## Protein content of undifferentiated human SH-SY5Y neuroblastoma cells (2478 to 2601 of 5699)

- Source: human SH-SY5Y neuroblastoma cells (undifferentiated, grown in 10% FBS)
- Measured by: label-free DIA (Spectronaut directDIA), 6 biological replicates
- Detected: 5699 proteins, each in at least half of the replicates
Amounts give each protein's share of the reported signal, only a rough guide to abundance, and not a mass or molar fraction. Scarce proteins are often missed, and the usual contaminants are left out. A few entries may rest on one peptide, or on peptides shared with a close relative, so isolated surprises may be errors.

{"Gene name": "LYPLAL1", "Description": "Lysophospholipase-like protein 1", "Share (ppm)": 46}
{"Gene name": "NXT2", "Description": "NTF2-related export protein 2", "Share (ppm)": 46}
{"Gene name": "HSPA12A", "Description": "Heat shock 70 kDa protein 12A", "Share (ppm)": 46}
{"Gene name": "CNP", "Description": "2',3'-cyclic-nucleotide 3'-phosphodiesterase", "Share (ppm)": 46}
{"Gene name": "PFDN4", "Description": "Prefoldin subunit 4", "Share (ppm)": 46}
{"Gene name": "CCDC6", "Description": "Coiled-coil domain-containing protein 6", "Share (ppm)": 46}
{"Gene name": "PRKAG1", "Description": "5'-AMP-activated protein kinase subunit gamma-1", "Share (ppm)": 46}
{"Gene name": "WASL", "Description": "Actin nucleation-promoting factor WASL", "Share (ppm)": 46}
{"Gene name": "LSM14A", "Description": "Protein LSM14 homolog A", "Share (ppm)": 46}
{"Gene name": "SNUPN", "Description": "Snurportin-1", "Share (ppm)": 46}
{"Gene name": "PITHD1", "Description": "PITH domain-containing protein 1", "Share (ppm)": 46}
{"Gene name": "BCCIP", "Description": "BRCA2 and CDKN1A-interacting protein", "Share (ppm)": 45}
{"Gene name": "FARSA", "Description": "Phenylalanine--tRNA ligase alpha subunit", "Share (ppm)": 45}
{"Gene name": "PPP3R1", "Description": "Calcineurin subunit B type 1", "Share (ppm)": 45}
{"Gene name": "LIX1L", "Description": "LIX1-like protein", "Share (ppm)": 45}
{"Gene name": "TTC5", "Description": "Tetratricopeptide repeat protein 5", "Share (ppm)": 45}
{"Gene name": "TCEAL5", "Description": "Transcription elongation factor A protein-like 5", "Share (ppm)": 45}
{"Gene name": "SAP130", "Description": "Histone deacetylase complex subunit SAP130", "Share (ppm)": 45}
{"Gene name": "HDDC2", "Description": "5'-deoxynucleotidase HDDC2", "Share (ppm)": 45}
{"Gene name": "CUL1", "Description": "Cullin-1", "Share (ppm)": 45}
{"Gene name": "PGP", "Description": "Glycerol-3-phosphate phosphatase", "Share (ppm)": 45}
{"Gene name": "EXOC2", "Description": "Exocyst complex component 2", "Share (ppm)": 45}
{"Gene name": "RAB35", "Description": "Ras-related protein Rab-35", "Share (ppm)": 45}
{"Gene name": "NAXD", "Description": "ATP-dependent (S)-NAD(P)H-hydrate dehydratase", "Share (ppm)": 45}
{"Gene name": "TRAV12-3", "Description": "T cell receptor alpha variable 12-3", "Share (ppm)": 45}
{"Gene name": "RCOR3", "Description": "REST corepressor 3", "Share (ppm)": 45}
{"Gene name": "ANK2", "Description": "Ankyrin-2", "Share (ppm)": 45}
{"Gene name": "RAB4A", "Description": "Ras-related protein Rab-4A", "Share (ppm)": 45}
{"Gene name": "FAM114A2", "Description": "Protein FAM114A2", "Share (ppm)": 45}
{"Gene name": "WRNIP1", "Description": "ATPase WRNIP1", "Share (ppm)": 45}
{"Gene name": "JMJD6", "Description": "Bifunctional arginine demethylase and lysyl-hydroxylase JMJD6", "Share (ppm)": 45}
{"Gene name": "NDUFA13", "Description": "NADH dehydrogenase [ubiquinone] 1 alpha subcomplex subunit 13", "Share (ppm)": 45}
{"Gene name": "ARL6IP4", "Description": "ADP-ribosylation factor-like protein 6-interacting protein 4", "Share (ppm)": 45}
{"Gene name": "GEMIN4", "Description": "Gem-associated protein 4", "Share (ppm)": 45}
{"Gene name": "PTTG1IP", "Description": "Pituitary tumor-transforming gene 1 protein-interacting protein", "Share (ppm)": 45}
{"Gene name": "INO80E", "Description": "INO80 complex subunit E", "Share (ppm)": 45}
{"Gene name": "HAX1", "Description": "HCLS1-associated protein X-1", "Share (ppm)": 45}
{"Gene name": "GPKOW", "Description": "G-patch domain and KOW motifs-containing protein", "Share (ppm)": 45}
{"Gene name": "SS18", "Description": "Protein SSXT", "Share (ppm)": 45}
{"Gene name": "SLC25A11", "Description": "Mitochondrial 2-oxoglutarate/malate carrier protein", "Share (ppm)": 45}
{"Gene name": "CBL", "Description": "E3 ubiquitin-protein ligase CBL", "Share (ppm)": 44}
{"Gene name": "NUDT2", "Description": "Bis(5'-nucleosyl)-tetraphosphatase [asymmetrical]", "Share (ppm)": 44}
{"Gene name": "APP", "Description": "Amyloid-beta precursor protein", "Share (ppm)": 44}
{"Gene name": "SSU72", "Description": "RNA polymerase II subunit A C-terminal domain phosphatase SSU72", "Share (ppm)": 44}
{"Gene name": "SETMAR", "Description": "Histone-lysine N-methyltransferase SETMAR", "Share (ppm)": 44}
{"Gene name": "IRF2BP1", "Description": "Interferon regulatory factor 2-binding protein 1", "Share (ppm)": 44}
{"Gene name": "GNG4", "Description": "Guanine nucleotide-binding protein G(I)/G(S)/G(O) subunit gamma-4", "Share (ppm)": 44}
{"Gene name": "PYM1", "Description": "Partner of Y14 and mago", "Share (ppm)": 44}
{"Gene name": "KIF11", "Description": "Kinesin-like protein KIF11", "Share (ppm)": 44}
{"Gene name": "TFCP2", "Description": "Alpha-globin transcription factor CP2", "Share (ppm)": 44}
{"Gene name": "TBC1D15", "Description": "TBC1 domain family member 15", "Share (ppm)": 44}
{"Gene name": "UQCC2", "Description": "Ubiquinol-cytochrome c reductase complex assembly factor 2", "Share (ppm)": 44}
{"Gene name": "TBC1D24", "Description": "TBC1 domain family member 24", "Share (ppm)": 44}
{"Gene name": "EMILIN1", "Description": "EMILIN-1", "Share (ppm)": 44}
{"Gene name": "TJP2", "Description": "Tight junction protein 2", "Share (ppm)": 44}
{"Gene name": "RAB3C", "Description": "Ras-related protein Rab-3C", "Share (ppm)": 44}
{"Gene name": "TOR1B", "Description": "Torsin-1B", "Share (ppm)": 44}
{"Gene name": "CUL2", "Description": "Cullin-2", "Share (ppm)": 44}
{"Gene name": "PGM2L1", "Description": "Glucose 1,6-bisphosphate synthase", "Share (ppm)": 44}
{"Gene name": "POLR3K", "Description": "DNA-directed RNA polymerase III subunit RPC10", "Share (ppm)": 44}
{"Gene name": "THTPA", "Description": "Thiamine-triphosphatase", "Share (ppm)": 44}
{"Gene name": "IAH1", "Description": "Isoamyl acetate-hydrolyzing esterase 1 homolog", "Share (ppm)": 44}
{"Gene name": "TEX10", "Description": "Testis-expressed protein 10", "Share (ppm)": 44}
{"Gene name": "GRN", "Description": "Progranulin", "Share (ppm)": 44}
{"Gene name": "PLCXD3", "Description": "PI-PLC X domain-containing protein 3", "Share (ppm)": 44}
{"Gene name": "PSMG2", "Description": "Proteasome assembly chaperone 2", "Share (ppm)": 44}
{"Gene name": "STAU2", "Description": "Double-stranded RNA-binding protein Staufen homolog 2", "Share (ppm)": 44}
{"Gene name": "CC2D2B", "Description": "Protein CC2D2B", "Share (ppm)": 44}
{"Gene name": "RBM6", "Description": "RNA-binding protein 6", "Share (ppm)": 44}
{"Gene name": "GLYR1", "Description": "Cytokine-like nuclear factor N-PAC", "Share (ppm)": 43}
{"Gene name": "ERC1", "Description": "ELKS/Rab6-interacting/CAST family member 1", "Share (ppm)": 43}
{"Gene name": "A0A1W2PRB8", "Description": "Cofactor required for Sp1 transcriptional activation subunit 6", "Share (ppm)": 43}
{"Gene name": "DUSP23", "Description": "Dual specificity protein phosphatase 23", "Share (ppm)": 43}
{"Gene name": "MRPL1", "Description": "Large ribosomal subunit protein uL1m", "Share (ppm)": 43}
{"Gene name": "ATAD1", "Description": "Outer mitochondrial transmembrane helix translocase", "Share (ppm)": 43}
{"Gene name": "SCML2", "Description": "Sex comb on midleg-like protein 2", "Share (ppm)": 43}
{"Gene name": "RRP1", "Description": "Ribosomal RNA processing protein 1 homolog A", "Share (ppm)": 43}
{"Gene name": "NDUFA12", "Description": "NADH dehydrogenase [ubiquinone] 1 alpha subcomplex subunit 12", "Share (ppm)": 43}
{"Gene name": "SLC16A1", "Description": "Monocarboxylate transporter 1", "Share (ppm)": 43}
{"Gene name": "THOC7", "Description": "THO complex subunit 7", "Share (ppm)": 43}
{"Gene name": "HIRIP3", "Description": "HIRA-interacting protein 3", "Share (ppm)": 43}
{"Gene name": "TASOR2", "Description": "Protein TASOR 2", "Share (ppm)": 43}
{"Gene name": "SLC1A5", "Description": "Neutral amino acid transporter B(0)", "Share (ppm)": 43}
{"Gene name": "GUK1", "Description": "Guanylate kinase", "Share (ppm)": 43}
{"Gene name": "UBE4A", "Description": "Ubiquitin conjugation factor E4 A", "Share (ppm)": 43}
{"Gene name": "NELFA", "Description": "Negative elongation factor A", "Share (ppm)": 43}
{"Gene name": "TBCC", "Description": "Tubulin-specific chaperone C", "Share (ppm)": 43}
{"Gene name": "LDB1", "Description": "LIM domain-binding protein 1", "Share (ppm)": 43}
{"Gene name": "WDR70", "Description": "WD repeat-containing protein 70", "Share (ppm)": 43}
{"Gene name": "LZIC", "Description": "Protein LZIC", "Share (ppm)": 43}
{"Gene name": "CD63", "Description": "CD63 antigen", "Share (ppm)": 43}
{"Gene name": "ISCU", "Description": "Iron-sulfur cluster assembly enzyme ISCU", "Share (ppm)": 43}
{"Gene name": "GLDC", "Description": "Glycine dehydrogenase (decarboxylating), mitochondrial", "Share (ppm)": 43}
{"Gene name": "PPCS", "Description": "Phosphopantothenate--cysteine ligase", "Share (ppm)": 42}
{"Gene name": "STX7", "Description": "Syntaxin-7", "Share (ppm)": 42}
{"Gene name": "CD151", "Description": "CD151 antigen", "Share (ppm)": 42}
{"Gene name": "SWAP70", "Description": "Switch-associated protein 70", "Share (ppm)": 42}
{"Gene name": "GSK3A", "Description": "Glycogen synthase kinase-3 alpha", "Share (ppm)": 42}
{"Gene name": "ALDH5A1", "Description": "Succinate-semialdehyde dehydrogenase, mitochondrial", "Share (ppm)": 42}
{"Gene name": "SNX5", "Description": "Sorting nexin-5", "Share (ppm)": 42}
{"Gene name": "ACSL4", "Description": "Long-chain-fatty-acid--CoA ligase 4", "Share (ppm)": 42}
{"Gene name": "EI24", "Description": "Etoposide-induced protein 2.4 homolog", "Share (ppm)": 42}
{"Gene name": "ACY1", "Description": "Aminoacylase-1", "Share (ppm)": 42}
{"Gene name": "COX8A", "Description": "Cytochrome c oxidase subunit 8A, mitochondrial", "Share (ppm)": 42}
{"Gene name": "NDUFB8", "Description": "NADH dehydrogenase [ubiquinone] 1 beta subcomplex subunit 8, mitochondrial", "Share (ppm)": 42}
{"Gene name": "TMEM184C", "Description": "Transmembrane protein 184C", "Share (ppm)": 42}
{"Gene name": "RTN1", "Description": "Reticulon-1", "Share (ppm)": 42}
{"Gene name": "SGTB", "Description": "Small glutamine-rich tetratricopeptide repeat-containing protein beta", "Share (ppm)": 42}
{"Gene name": "TRAPPC4", "Description": "Trafficking protein particle complex subunit 4", "Share (ppm)": 42}
{"Gene name": "C11orf98", "Description": "Uncharacterized protein C11orf98", "Share (ppm)": 42}
{"Gene name": "P3H4", "Description": "Endoplasmic reticulum protein SC65", "Share (ppm)": 42}
{"Gene name": "POGLUT1", "Description": "Protein O-glucosyltransferase 1", "Share (ppm)": 42}
{"Gene name": "LIMS1", "Description": "LIM and senescent cell antigen-like-containing domain protein 1", "Share (ppm)": 42}
{"Gene name": "BAG2", "Description": "BAG family molecular chaperone regulator 2", "Share (ppm)": 42}
{"Gene name": "CAB39L", "Description": "Calcium-binding protein 39-like", "Share (ppm)": 42}
{"Gene name": "CDC23", "Description": "Cell division cycle protein 23 homolog", "Share (ppm)": 42}
{"Gene name": "HMGA1", "Description": "High mobility group protein HMG-I/HMG-Y", "Share (ppm)": 42}
{"Gene name": "EDC3", "Description": "Enhancer of mRNA-decapping protein 3", "Share (ppm)": 41}
{"Gene name": "SEPTIN3", "Description": "Neuronal-specific septin-3", "Share (ppm)": 41}
{"Gene name": "TTC9C", "Description": "Tetratricopeptide repeat protein 9C", "Share (ppm)": 41}
{"Gene name": "NUCB2", "Description": "Nucleobindin-2", "Share (ppm)": 41}
{"Gene name": "FARP1", "Description": "FERM, ARHGEF and pleckstrin domain-containing protein 1", "Share (ppm)": 41}
{"Gene name": "NOP56", "Description": "Nucleolar protein 56", "Share (ppm)": 41}
{"Gene name": "GSTT2/GSTT2B", "Description": "Glutathione S-transferase theta-2", "Share (ppm)": 41}